Title: dnaN (Beta sliding clamp), Rhizobium favelukesii [W6R6P9]

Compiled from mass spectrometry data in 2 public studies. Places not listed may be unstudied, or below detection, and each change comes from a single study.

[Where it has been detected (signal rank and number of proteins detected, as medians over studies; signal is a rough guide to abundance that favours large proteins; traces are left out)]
  cultured cells [rank 220 of 3300 (1 study)]

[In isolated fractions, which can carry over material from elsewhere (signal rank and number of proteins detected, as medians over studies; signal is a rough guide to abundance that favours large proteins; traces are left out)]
  cultured cells, cytosol [rank 180 of 1800 (1 study)]
  cultured cells, culture medium [rank 280 of 1000 (1 study)]
  cultured cells, membranes [rank 840 of 2800 (1 study)]